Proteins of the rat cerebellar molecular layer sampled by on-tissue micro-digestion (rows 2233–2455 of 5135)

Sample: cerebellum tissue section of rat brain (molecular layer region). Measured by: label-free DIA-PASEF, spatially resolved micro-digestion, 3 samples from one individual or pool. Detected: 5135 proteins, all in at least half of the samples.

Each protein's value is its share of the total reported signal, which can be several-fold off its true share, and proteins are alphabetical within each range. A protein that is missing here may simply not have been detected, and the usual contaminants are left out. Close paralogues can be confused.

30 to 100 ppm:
Gene	Protein
AABR07038881.1	
Abcb7	Iron-sulfur clusters transporter ABCB7, mitochondrial
Abcd3	ATP-binding cassette sub-family D member 3
Acads	Short-chain specific acyl-CoA dehydrogenase, mitochondrial
Acot11	Acyl-coenzyme A thioesterase 11
Adgrb1	Adhesion G protein-coupled receptor B1
Adgrl1	Adhesion G protein-coupled receptor L1
Adi1	Acireductone dioxygenase
Akap10	A-kinase anchoring protein 10
Aldh1b1	Aldehyde dehydrogenase X, mitochondrial
Amacr	Alpha-methylacyl-CoA racemase
Apeh	Acylamino-acid-releasing enzyme
Araf	Serine/threonine-protein kinase A-Raf
Arl8a	Similar to ADP-ribosylation factor-like 10B (Predicted)
Atg7	Ubiquitin-like modifier-activating enzyme ATG7
Avl9	AVL9 cell migration associated
Babam2	BRISC and BRCA1-A complex member 2
Bcap31	B-cell receptor-associated protein
Bcar1	Breast cancer anti-estrogen resistance protein 1
Bckdk	Branched-chain alpha-ketoacid dehydrogenase kinase
Bltp3a	Bridge-like lipid transfer protein family member 3A
Bpgm	Phosphoglycerate mutase
Bphl	Biphenyl hydrolase like
Brd4	Bromodomain containing 4
C2cd2l	RCG58016
C4	Complement C4
Cab39	Calcium binding protein 39
Cacna1e	Voltage-dependent R-type calcium channel subunit alpha-1E
Camkk1	Calcium/calmodulin-dependent protein kinase kinase 1
Capza1	F-actin-capping protein subunit alpha-1
Cars2	Probable cysteine--tRNA ligase, mitochondrial
Cbr1l3	Carbonyl reductase (NADPH)
Ccdc124	Uncharacterized protein RGD1310931_predicted
Ccdc47	PAT complex subunit CCDC47
Ccdc51	Mitochondrial potassium channel
Ccdc6	Coiled-coil domain containing 6
Ccdc91	Coiled-coil domain-containing protein 91
Ccm2	CCM2 scaffold protein
Ccsap	Similar to 1700054N08Rik protein (Predicted)
Cd2bp2	CD2 antigen cytoplasmic tail-binding protein 2
Cd9	CD9 antigen
Celf2	CUGBP Elav-like family member 2
Celf4	CUGBP Elav-like family member 4
Chid1	Chitinase domain-containing protein 1
Chmp2b	Similar to CGI-84 protein (Predicted)
Clic4	Chloride intracellular channel protein 4
Clint1	Clathrin interactor 1
Clip1	CAP-Gly domain-containing linker protein 1
Clmn	Calmin
Clpx	ATP-dependent clpX-like chaperone, mitochondrial
Clstn1	Calsyntenin-1
Cluh	Clustered mitochondria protein homolog
Cnnm1	Metal transporter
Cntnap2	Contactin associated protein 2
Cops6	COP9 signalosome complex subunit 6
Copz1	Coatomer subunit zeta
Cpq	Carboxypeptidase Q
Csnk1g3	Casein kinase I isoform gamma-3
Cyria	Uncharacterized protein RGD1305961_predicted
Cyth3	Cytohesin-3
Dcakd	Dephospho-CoA kinase domain-containing protein
Dgkb	Diacylglycerol kinase beta
Dlst	Dihydrolipoyllysine-residue succinyltransferase component of 2-oxoglutarate dehydrogenase complex, mitochondrial
Dmd	Dystrophin
Dnajc3	DnaJ homolog subfamily C member 3
Dnajc8	DnaJ homolog subfamily C member 8
Edf1	Endothelial differentiation-related factor 1
Eefsec	Selenocysteine-specific elongation factor
Eif1ax	Eukaryotic translation initiation factor 4C
Eif2s1	Eukaryotic translation initiation factor 2 subunit 1
Eif3f	Eukaryotic translation initiation factor 3 subunit F
Eif4a1	RNA helicase
Fetub	Fetuin-B
Flnc	Filamin-C
Fmnl2	Formin-like 2
Fubp3	Far upstream element binding protein 3
Fxn	Frataxin, mitochondrial
G3bp1	Ras GTPase-activating protein-binding protein 1
Gcn1	Stalled ribosome sensor GCN1
Ggct	Gamma-glutamylcyclotransferase
Ghitm	Growth hormone-inducible transmembrane protein
Gjb6	Gap junction protein
Glrx5	Glutaredoxin-related protein 5, mitochondrial
GLTP	Glycolipid transfer protein
Glyr1	Cytokine-like nuclear factor N-PAC
Gpx1	Glutathione peroxidase 1
Gsr	Glutathione reductase
Gtpbp1	GTP-binding protein 1
Gucy1b1	Guanylate cyclase soluble subunit beta-1
Guk1	Guanylate kinase
Hebp1	Heme-binding protein 1
Hpca	Neuron-specific calcium-binding protein hippocalcin
Ilkap	Integrin-linked kinase-associated serine/threonine phosphatase 2C
Ilvbl	2-hydroxyacyl-CoA lyase 2
Iscu	Iron-sulfur cluster assembly enzyme ISCU
Itih5	Inter-alpha-trypsin inhibitor heavy chain 5
Itpa	Inosine triphosphate pyrophosphatase
Lamc1	Laminin subunit gamma-1
Lcp1	Lymphocyte cytosolic protein 1
Lrrfip2	Leucine-rich repeat flightless-interacting protein 2
Lsamp	Limbic system-associated membrane protein
Lsm12	LSM12 homolog
Luc7l	
Mapk9	Mitogen-activated protein kinase 9
Mast1	Microtubule-associated serine/threonine-protein kinase 1
Mat2a	S-adenosylmethionine synthase isoform type-2
Mccc2	Methylcrotonoyl-CoA carboxylase beta chain, mitochondrial
Mettl13	eEF1A lysine and N-terminal methyltransferase
Mrps27	Small ribosomal subunit protein mS27
Mtfp1	Mitochondrial fission process protein 1
Mtmr12	Myotubularin-related protein 12
Mvb12b	Multivesicular body subunit 12B
Mvd	Diphosphomevalonate decarboxylase
Ncam2	Neural cell adhesion molecule 2
Niban2	Protein Niban 2
Nln	Neurolysin, mitochondrial
Nqo2	Ribosyldihydronicotinamide dehydrogenase [quinone]
Nrdc	Nardilysin
Nrxn1	Neurexin-1
Nrxn2	Neurexin-2
Nt5c	RCG34032
Ntrk3	NT-3 growth factor receptor
Nudcd3	NudC domain containing 3
Osbp2	Oxysterol-binding protein
Oxsr1	Serine/threonine-protein kinase OSR1
Pank4	4'-phosphopantetheine phosphatase
Pcdh1	Protocadherin 1
Pcdhgc5	
Pdpk1	3-phosphoinositide-dependent protein kinase 1
Pex14	Peroxisomal membrane protein PEX14
Pgbd5	PiggyBac transposable element derived 5
Pgm2	Pgm2 protein
Pik3c3	Phosphatidylinositol 3-kinase catalytic subunit type 3
Plcb3	1-phosphatidylinositol 4,5-bisphosphate phosphodiesterase beta-3
Plpbp	Pyridoxal phosphate homeostasis protein
Plxnb2	Plexin-B2
Pmm2	Phosphomannomutase
Pnkd	RCG23920, isoform CRA_b
Ppfia1	PTPRF interacting protein alpha 1
Ppm1e	Protein phosphatase 1E
Ppm1g	Protein phosphatase 1G
Prex1	Phosphatidylinositol 3,4,5-trisphosphate-dependent Rac exchanger 1 protein
Prkar1b	cAMP-dependent protein kinase type I-beta regulatory subunit
Prodh	Proline dehydrogenase
Prpf40a	Pre-mRNA processing factor 40 homolog A
Prph	Peripherin
Prxl2b	Prostamide/prostaglandin F synthase
Ptprs	Receptor-type tyrosine-protein phosphatase S
Pycr2	Pyrroline-5-carboxylate reductase 2
Rab3gap1	Rab3 GTPase-activating protein catalytic subunit
Rasa1	Ras GTPase-activating protein 1
Rbm25	
Rdh11	NADP-retinol dehydrogenase
Reep2	Receptor expression-enhancing protein
Reln	Reelin
RGD1309307_predicted	Similar to HCDI protein (Predicted), isoform CRA_c
RGD1311907_predicted	Selenoprotein O
Rgs17	Regulator of G-protein signaling 17 (Predicted), isoform CRA_a
Rheb	GTP-binding protein Rheb
Rhot2	Mitochondrial Rho GTPase 2
Rint1	RAD50-interacting protein 1
Rnps1	RNA-binding protein with serine-rich domain 1
Rpl21	Large ribosomal subunit protein eL21
Rps18	Small ribosomal subunit protein uS13
Rras2	RCG40097
S100a16	Protein S100-A16
Samd14	Sterile alpha motif domain-containing protein 14
Scly	Selenocysteine lyase
Serpinb9	RCG43931
Slc24a2	Sodium/potassium/calcium exchanger 2
Slc6a5	Sodium- and chloride-dependent glycine transporter 2
Slc9a3	Sodium/hydrogen exchanger
Smarcb1	SWI/SNF-related matrix-associated actin-dependent regulator of chromatin subfamily B member 1
Sntb2	Beta-2-syntrophin
Sorl1	Sortilin-related receptor
Spag9	C-Jun-amino-terminal kinase-interacting protein 4
Spryd4	SPRY domain-containing protein 4
Spryd7	SPRY domain-containing protein 7
Srpk2	non-specific serine/threonine protein kinase
Stat5b	Signal transducer and activator of transcription 5B
Strip1	Striatin-interacting protein 1
Stx16	Syntaxin 16
Stx8	Syntaxin-8
Stxbp5l	Syntaxin-binding protein 5-like
Sugp2	SURP and G patch domain containing 2
Syt11	Synaptotagmin-11
Syt3	Synaptotagmin-3
Taok1	Serine/threonine-protein kinase TAO1
Tars1	Threonine--tRNA ligase 1, cytoplasmic
Tars2	Threonine--tRNA ligase, mitochondrial
Tbc1d4	TBC1 domain family, member 4
Tcerg1	Transcription elongation regulator 1
Tesc	Calcineurin B homologous protein 3
Them4	Acyl-coenzyme A thioesterase THEM4
Them6	Protein THEM6
Timm10	Mitochondrial import inner membrane translocase subunit Tim10
Timm17b	Translocase of inner mitochondrial membrane 17b
Tmed4	Transmembrane emp24 protein transport domain containing 4 (Predicted), isoform CRA_b
Tmem126a	Transmembrane protein 126A
Tmod1	Tropomodulin-1
Tomm22	Mitochondrial import receptor subunit TOM22 homolog
Tomm40l	Mitochondrial import receptor subunit TOM40B
Tp53i11	Tumor protein p53-inducible protein 11
Tpr	Nucleoprotein TPR
Tra2b	Transformer-2 protein homolog beta
Trappc11	Trafficking protein particle complex subunit 11
Trmt1	tRNA (guanine(26)-N(2))-dimethyltransferase
Trnt1	CCA tRNA nucleotidyltransferase 1, mitochondrial
Ttll12	
Twf2	Twinfilin actin-binding protein 2
Txn2	Thioredoxin, mitochondrial
Ubqln2	Ubiquilin 2 (Predicted)
Ubqln4	Ubiquilin-4
Ufl1	E3 UFM1-protein ligase 1
Usp10	Ubiquitin carboxyl-terminal hydrolase 10
Usp39	Ubiquitin carboxyl-terminal hydrolase 39
Usp47	Ubiquitin carboxyl-terminal hydrolase 47
Vac14	Protein VAC14 homolog
Vamp7	Vesicle-associated membrane protein 7
Vps33b	Vacuolar protein sorting-associated protein 33B
Wdr13	WD repeat-containing protein 13
Xpo7	Exportin 7
Zdhhc5	Palmitoyltransferase ZDHHC5